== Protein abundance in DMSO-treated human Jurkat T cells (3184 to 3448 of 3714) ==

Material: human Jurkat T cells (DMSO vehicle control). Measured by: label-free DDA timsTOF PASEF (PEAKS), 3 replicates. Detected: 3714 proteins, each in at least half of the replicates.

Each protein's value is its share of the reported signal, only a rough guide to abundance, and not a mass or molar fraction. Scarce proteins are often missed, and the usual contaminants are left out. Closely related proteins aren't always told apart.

gene name	protein name	share (ppm)	detected in
HECTD1	E3 ubiquitin-protein ligase HECTD1	5.7	3/3
KRI1	Protein KRI1 homolog	5.6	3/3
DOCK7	Dedicator of cytokinesis protein 7	5.6	3/3
ELL	RNA polymerase II elongation factor ELL	5.6	3/3
MIA2	Melanoma inhibitory activity protein 2	5.6	2/3
TLE5	TLE family member 5	5.6	3/3
PAK1IP1	p21-activated protein kinase-interacting protein 1	5.6	3/3
NCBP2	Nuclear cap-binding protein subunit 2	5.5	2/3
DDX31	ATP-dependent DNA helicase DDX31	5.5	3/3
NMRAL1	NmrA-like family domain-containing protein 1	5.5	3/3
METTL14	N(6)-adenosine-methyltransferase non-catalytic subunit METTL14	5.5	2/3
DESI1	Desumoylating isopeptidase 1	5.5	3/3
SGTB	Small glutamine-rich tetratricopeptide repeat-containing protein beta	5.5	3/3
GPATCH4	G patch domain-containing protein 4	5.5	3/3
CLSPN	Claspin	5.5	3/3
TRMT2A	tRNA (uracil-5-)-methyltransferase homolog A	5.5	3/3
SETD2	Histone-lysine N-methyltransferase SETD2	5.5	3/3
MRPL40	Large ribosomal subunit protein mL40	5.5	3/3
PFN2	Profilin-2	5.4	2/3
SLC25A10	Mitochondrial dicarboxylate carrier	5.4	3/3
CEP131	Centrosomal protein of 131 kDa	5.4	3/3
RUFY3	Protein RUFY3	5.4	2/3
UBAP1	Ubiquitin-associated protein 1	5.4	3/3
SBF1	Myotubularin-related protein 5	5.4	3/3
CASKIN2	Caskin-2	5.4	2/3
SAP130	Histone deacetylase complex subunit SAP130	5.4	3/3
NCOR2	Nuclear receptor corepressor 2	5.4	3/3
SCAI	Protein SCAI	5.3	3/3
MAGED1	Melanoma-associated antigen D1	5.3	3/3
KRAS	GTPase KRas	5.3	2/3
TRIM32	E3 ubiquitin-protein ligase TRIM32	5.3	2/3
RABL6	Rab-like protein 6	5.3	3/3
RREB1	Ras-responsive element-binding protein 1	5.3	3/3
TRAF3IP3	TRAF3-interacting JNK-activating modulator	5.3	3/3
HMGXB4	HMG domain-containing protein 4	5.3	3/3
GPD1L	Glycerol-3-phosphate dehydrogenase 1-like protein	5.3	3/3
H2AX	Histone H2AX	5.3	3/3
GNAS	Guanine nucleotide-binding protein G(s) subunit alpha isoforms short	5.3	3/3
ERAL1	GTPase Era, mitochondrial	5.3	3/3
WDR33	pre-mRNA 3' end processing protein WDR33	5.3	3/3
CDK13	Cyclin-dependent kinase 13	5.2	3/3
MRPL27	Large ribosomal subunit protein bL27m	5.2	3/3
EFHD1	EF-hand domain-containing protein D1	5.2	3/3
STX8	Syntaxin-8	5.2	3/3
FIS1	Mitochondrial fission 1 protein	5.2	3/3
NDUFAB1	Acyl carrier protein, mitochondrial	5.2	2/3
ZGPAT	Zinc finger CCCH-type with G patch domain-containing protein	5.2	3/3
XYLB	Xylulose kinase	5.2	2/3
ASDURF	ASNSD1 upstream open reading frame protein	5.2	3/3
ATF7	Cyclic AMP-dependent transcription factor ATF-7	5.2	3/3
MRPS6	Small ribosomal subunit protein bS6m	5.1	3/3
TCF3	Transcription factor E2-alpha	5.1	3/3
SRFBP1	Serum response factor-binding protein 1	5.1	3/3
SUPT20H	Transcription factor SPT20 homolog	5.1	3/3
STK17B	Serine/threonine-protein kinase 17B	5.1	2/3
NDUFA9	NADH dehydrogenase [ubiquinone] 1 alpha subcomplex subunit 9, mitochondrial	5.1	3/3
SCOC	Short coiled-coil protein	5.1	3/3
HTT	Huntingtin	5.1	3/3
IP6K1	Inositol hexakisphosphate kinase 1	5.1	2/3
PDXDC1	Pyridoxal-dependent decarboxylase domain-containing protein 1	5.1	3/3
GEMIN5	Gem-associated protein 5	5.1	3/3
ZMYND8	MYND-type zinc finger-containing chromatin reader ZMYND8	5.1	2/3
DTWD2	tRNA-uridine aminocarboxypropyltransferase 2	5.1	3/3
CBX4	E3 SUMO-protein ligase CBX4	5.1	3/3
AP1S1	AP-1 complex subunit sigma-1A	5.1	2/3
CARMIL2	Capping protein, Arp2/3 and myosin-I linker protein 2	5	3/3
ACAD8	Isobutyryl-CoA dehydrogenase, mitochondrial	5	2/3
CDCA2	Cell division cycle-associated protein 2	5	3/3
SQSTM1	Sequestosome-1	5	2/3
BPHL	Serine hydrolase BPHL	5	3/3
KIN	DNA/RNA-binding protein KIN17	5	3/3
CD84	SLAM family member 5	5	3/3
WDR44	WD repeat-containing protein 44	5	3/3
FNBP4	Formin-binding protein 4	5	3/3
MTF2	Metal-response element-binding transcription factor 2	5	3/3
GTF2H2	General transcription factor IIH subunit 2	4.9	2/3
SDF2	Stromal cell-derived factor 2	4.9	2/3
ITPK1	Inositol-tetrakisphosphate 1-kinase	4.9	2/3
STRN	Striatin	4.9	3/3
RAB4B	Ras-related protein Rab-4B	4.9	3/3
PNO1	RNA-binding protein PNO1	4.9	3/3
PARP9	Protein mono-ADP-ribosyltransferase PARP9	4.9	3/3
MRPS15	Small ribosomal subunit protein uS15m	4.9	3/3
URB1	Nucleolar pre-ribosomal-associated protein 1	4.9	3/3
NFRKB	Nuclear factor related to kappa-B-binding protein	4.9	2/3
RNF123	E3 ubiquitin-protein ligase RNF123	4.9	3/3
AKAP8	A-kinase anchor protein 8	4.9	2/3
CMAS	N-acylneuraminate cytidylyltransferase	4.9	3/3
MED15	Mediator of RNA polymerase II transcription subunit 15	4.9	2/3
ORC5	Origin recognition complex subunit 5	4.9	3/3
TDRKH	Tudor and KH domain-containing protein	4.8	3/3
LYSMD2	LysM and putative peptidoglycan-binding domain-containing protein 2	4.8	3/3
MED24	Mediator of RNA polymerase II transcription subunit 24	4.8	3/3
SYF2	Pre-mRNA-splicing factor SYF2	4.8	3/3
HVCN1	Voltage-gated hydrogen channel 1	4.8	2/3
CRTAP	Cartilage-associated protein	4.8	3/3
OBI1	ORC ubiquitin ligase 1	4.8	3/3
PPP1R11	E3 ubiquitin-protein ligase PPP1R11	4.8	3/3
CACUL1	CDK2-associated and cullin domain-containing protein 1	4.7	3/3
ZCCHC3	Zinc finger CCHC domain-containing protein 3	4.7	3/3
DGLUCY	D-glutamate cyclase, mitochondrial	4.7	3/3
IPO11	Importin-11	4.7	3/3
SPDL1	Protein Spindly	4.7	3/3
PAXBP1	PAX3- and PAX7-binding protein 1	4.7	3/3
TGS1	Trimethylguanosine synthase	4.7	3/3
ECSIT	Evolutionarily conserved signaling intermediate in Toll pathway, mitochondrial	4.7	2/3
DHX40	Probable ATP-dependent RNA helicase DHX40	4.7	3/3
NCOA7	Nuclear receptor coactivator 7	4.7	2/3
PSMA8	Proteasome subunit alpha-type 8	4.7	3/3
SIRT1	NAD-dependent protein deacetylase sirtuin-1	4.7	2/3
DDB2	DNA damage-binding protein 2	4.7	2/3
RBBP9	Serine hydrolase RBBP9	4.7	3/3
UNK	RING finger protein unkempt homolog	4.7	3/3
MYC	Myc proto-oncogene protein	4.7	3/3
RSRC2	Arginine/serine-rich coiled-coil protein 2	4.7	2/3
ATP2C1	Calcium-transporting ATPase type 2C member 1	4.6	3/3
ALDH3A2	Aldehyde dehydrogenase family 3 member A2	4.6	3/3
CDC23	Cell division cycle protein 23 homolog	4.6	2/3
EPHX2	Bifunctional epoxide hydrolase 2	4.6	2/3
ICAM2	Intercellular adhesion molecule 2	4.6	2/3
MRPS25	Small ribosomal subunit protein mS25	4.6	3/3
RAC3	Ras-related C3 botulinum toxin substrate 3	4.6	2/3
GSPT2	Eukaryotic peptide chain release factor GTP-binding subunit ERF3B	4.6	2/3
ZNHIT6	Box C/D snoRNA protein 1	4.6	3/3
MRPL14	Large ribosomal subunit protein uL14m	4.6	2/3
ARAP1	Arf-GAP with Rho-GAP domain, ANK repeat and PH domain-containing protein 1	4.5	3/3
USP16	Ubiquitin carboxyl-terminal hydrolase 16	4.5	2/3
EDRF1	Erythroid differentiation-related factor 1	4.5	3/3
ZMYM4	Zinc finger MYM-type protein 4	4.5	2/3
CYB5R4	Cytochrome b5 reductase 4	4.5	2/3
RBMX2	RNA-binding motif protein, X-linked 2	4.5	3/3
TBC1D5	TBC1 domain family member 5	4.5	2/3
IRAK4	Interleukin-1 receptor-associated kinase 4	4.5	3/3
CC2D1B	Coiled-coil and C2 domain-containing protein 1B	4.5	2/3
GNB1L	Guanine nucleotide-binding protein subunit beta-like protein 1	4.5	3/3
CEP85	Centrosomal protein of 85 kDa	4.5	3/3
CLPP	ATP-dependent Clp protease proteolytic subunit, mitochondrial	4.5	2/3
HMG20B	SWI/SNF-related matrix-associated actin-dependent regulator of chromatin subfamily E member 1-related	4.5	3/3
KIF23	Kinesin-like protein KIF23	4.4	2/3
CLP1	Polyribonucleotide 5'-hydroxyl-kinase Clp1	4.4	2/3
UBE2F	NEDD8-conjugating enzyme UBE2F	4.4	3/3
VIPAS39	Spermatogenesis-defective protein 39 homolog	4.4	3/3
PTPN2	Tyrosine-protein phosphatase non-receptor type 2	4.4	3/3
RAB3A	Ras-related protein Rab-3A	4.4	2/3
BLOC1S2	Biogenesis of lysosome-related organelles complex 1 subunit 2	4.4	2/3
AKAP9	A-kinase anchor protein 9	4.4	3/3
RAP2B	Ras-related protein Rap-2b	4.4	2/3
ARMC8	Armadillo repeat-containing protein 8	4.4	2/3
ARL2	ADP-ribosylation factor-like protein 2	4.4	2/3
RHOT1	Mitochondrial Rho GTPase 1	4.3	2/3
CDCA7	Cell division cycle-associated protein 7	4.3	2/3
ABHD12	Lysophosphatidylserine lipase ABHD12	4.3	3/3
ANO6	Anoctamin-6	4.3	3/3
ETFDH	Electron transfer flavoprotein-ubiquinone oxidoreductase, mitochondrial	4.3	3/3
ZFYVE16	Zinc finger FYVE domain-containing protein 16	4.3	3/3
GMIP	GEM-interacting protein	4.3	3/3
WAC	WW domain-containing adapter protein with coiled-coil	4.3	2/3
APPL1	DCC-interacting protein 13-alpha	4.3	3/3
NDUFA12	NADH dehydrogenase [ubiquinone] 1 alpha subcomplex subunit 12	4.3	3/3
INCENP	Inner centromere protein	4.3	2/3
AP1S2	AP-1 complex subunit sigma-2	4.3	3/3
NCK2	Cytoplasmic protein NCK2	4.3	3/3
STX4	Syntaxin-4	4.2	3/3
NDRG2	Protein NDRG2	4.2	3/3
LANCL2	LanC-like protein 2	4.2	3/3
RIPK1	Receptor-interacting serine/threonine-protein kinase 1	4.2	3/3
SPATS2	Spermatogenesis-associated serine-rich protein 2	4.2	3/3
VARS2	Valine--tRNA ligase, mitochondrial	4.2	3/3
NSMAF	Protein FAN	4.2	3/3
PAK4	Serine/threonine-protein kinase PAK 4	4.2	2/3
FAM3C	Protein FAM3C	4.2	2/3
TCF7	Transcription factor 7	4.2	2/3
XIAP	E3 ubiquitin-protein ligase XIAP	4.2	3/3
DBR1	Lariat debranching enzyme	4.2	3/3
EEFSEC	Selenocysteine-specific elongation factor	4.2	2/3
MLEC	Malectin	4.2	3/3
KLHDC4	Kelch domain-containing protein 4	4.2	3/3
HS1BP3	HCLS1-binding protein 3	4.2	2/3
KIFBP	KIF-binding protein	4.2	3/3
GTF3C4	General transcription factor 3C polypeptide 4	4.2	3/3
ATG101	Autophagy-related protein 101	4.1	2/3
UBN1	Ubinuclein-1	4.1	3/3
ARID4B	AT-rich interactive domain-containing protein 4B	4.1	3/3
PRRC2B	Protein PRRC2B	4.1	3/3
SCYL1	N-terminal kinase-like protein	4.1	3/3
VTI1B	Vesicle transport through interaction with t-SNAREs homolog 1B	4.1	2/3
ELP2	Elongator complex protein 2	4.1	3/3
AVL9	Late secretory pathway protein AVL9 homolog	4.1	2/3
WDCP	WD repeat and coiled-coil-containing protein	4.1	3/3
RNF113A	E3 ubiquitin-protein ligase RNF113A	4.1	3/3
DSCC1	Sister chromatid cohesion protein DCC1	4.1	2/3
BCL7B	B-cell CLL/lymphoma 7 protein family member B	4.1	3/3
RPE	Ribulose-phosphate 3-epimerase	4.1	2/3
TLK2	Serine/threonine-protein kinase tousled-like 2	4.1	2/3
PRPF38A	Pre-mRNA-splicing factor 38A	4.1	2/3
PRKD2	Serine/threonine-protein kinase D2	4	2/3
EML4	Echinoderm microtubule-associated protein-like 4	4	3/3
MLH1	DNA mismatch repair protein Mlh1	4	2/3
RRAGC	Ras-related GTP-binding protein C	4	3/3
USP13	Ubiquitin carboxyl-terminal hydrolase 13	4	2/3
RCHY1	RING finger and CHY zinc finger domain-containing protein 1	4	3/3
BCL2L13	Bcl-2-like protein 13	4	2/3
QRICH1	Transcriptional regulator QRICH1	4	3/3
EMC3	ER membrane protein complex subunit 3	4	2/3
UBE2E2	Ubiquitin-conjugating enzyme E2 E2	3.9	2/3
SNIP1	Smad nuclear-interacting protein 1	3.9	2/3
CHEK2	Serine/threonine-protein kinase Chk2	3.9	3/3
KIF21B	Kinesin-like protein KIF21B	3.9	2/3
LIN54	Protein lin-54 homolog	3.9	3/3
NBAS	NBAS subunit of NRZ tethering complex	3.9	3/3
ANKS1A	Ankyrin repeat and SAM domain-containing protein 1A	3.9	3/3
REPS1	RalBP1-associated Eps domain-containing protein 1	3.9	2/3
GALK1	Galactokinase	3.9	3/3
PARG	Poly(ADP-ribose) glycohydrolase	3.8	3/3
GOLPH3L	Golgi phosphoprotein 3-like	3.8	2/3
ZNRD2	Protein ZNRD2	3.8	2/3
GLA	Alpha-galactosidase A	3.8	3/3
WDFY1	WD repeat and FYVE domain-containing protein 1	3.8	2/3
NDUFB6	NADH dehydrogenase [ubiquinone] 1 beta subcomplex subunit 6	3.8	3/3
KBTBD4	Kelch repeat and BTB domain-containing protein 4	3.8	3/3
MAD2L1	Mitotic spindle assembly checkpoint protein MAD2A	3.7	3/3
FSAF1	40S small subunit processome assembly factor 1	3.7	3/3
EI24	Etoposide-induced protein 2.4 homolog	3.7	2/3
MT1X	Metallothionein-1X	3.7	3/3
PLGRKT	Plasminogen receptor (KT)	3.7	3/3
EMC1	ER membrane protein complex subunit 1	3.7	3/3
RPUSD2	Pseudouridylate synthase RPUSD2	3.7	3/3
GEMIN6	Gem-associated protein 6	3.7	3/3
QTRT2	Queuine tRNA-ribosyltransferase accessory subunit 2	3.7	3/3
MECP2	Methyl-CpG-binding protein 2	3.7	3/3
PPFIA1	Liprin-alpha-1	3.7	2/3
TRMT5	tRNA (guanine(37)-N(1))-methyltransferase	3.6	3/3
BSDC1	BSD domain-containing protein 1	3.6	3/3
MYO7B	Unconventional myosin-VIIb	3.6	2/3
GALNT7	N-acetylgalactosaminyltransferase 7	3.6	2/3
TRNAU1AP	tRNA selenocysteine 1-associated protein 1	3.6	3/3
CFAP36	Cilia- and flagella-associated protein 36	3.6	3/3
HAUS7	HAUS augmin-like complex subunit 7	3.6	3/3
MED6	Mediator of RNA polymerase II transcription subunit 6	3.6	2/3
MPRIP	Myosin phosphatase Rho-interacting protein	3.6	3/3
EXOC8	Exocyst complex component 8	3.6	3/3
NIBAN2	Protein Niban 2	3.6	2/3
GGPS1	Geranylgeranyl pyrophosphate synthase	3.5	3/3
SENP3	Sentrin-specific protease 3	3.5	3/3
SEPTIN8	Septin-8	3.5	3/3
TP53I11	Tumor protein p53-inducible protein 11	3.5	3/3
CTBS	Di-N-acetylchitobiase	3.5	3/3
NAA30	N-alpha-acetyltransferase 30	3.5	3/3
UBE2E1	Ubiquitin-conjugating enzyme E2 E1	3.5	2/3
ARL14EP	ARL14 effector protein	3.5	3/3
GGA3	ADP-ribosylation factor-binding protein GGA3	3.5	3/3
COA7	Cytochrome c oxidase assembly factor 7	3.5	3/3
NOP53	Ribosome biogenesis protein NOP53	3.5	2/3
UBAC1	Ubiquitin-associated domain-containing protein 1	3.5	2/3
NCAPG2	Condensin-2 complex subunit G2	3.5	2/3
DYRK1A	Dual specificity tyrosine-phosphorylation-regulated kinase 1A	3.4	2/3
COPS8	COP9 signalosome complex subunit 8	3.4	3/3
THAP12	52 kDa repressor of the inhibitor of the protein kinase	3.4	3/3
HIP1R	Huntingtin-interacting protein 1-related protein	3.4	2/3
MKLN1	Muskelin	3.4	3/3
TOR1B	Torsin-1B	3.4	3/3
BRPF1	Peregrin	3.4	3/3
FAM118A	Protein FAM118A	3.4	3/3
CCDC93	Coiled-coil domain-containing protein 93	3.4	2/3
TTI1	TELO2-interacting protein 1 homolog	3.4	3/3